# Anxa6 Annexin in Cricetulus griseus

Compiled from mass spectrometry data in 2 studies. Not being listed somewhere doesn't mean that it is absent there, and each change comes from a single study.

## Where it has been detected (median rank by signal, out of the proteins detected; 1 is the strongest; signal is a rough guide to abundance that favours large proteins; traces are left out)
* CHO cells | rank 200 of 1100 (1 study)
* CHO-K1 cells | rank 440 of 730 (1 study)

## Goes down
* concentrated feed (hyperosmolality) vs control medium addition, day 8, in CHO DP-12 cells in fed-batch suspension culture, day 8: 1.7-fold (n=4)

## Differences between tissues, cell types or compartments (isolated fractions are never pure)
* small extracellular vesicles vs microvesicles, late death phase, in Cricetulus griseus CHO-K1 cells: 5.6-fold lower (n=2)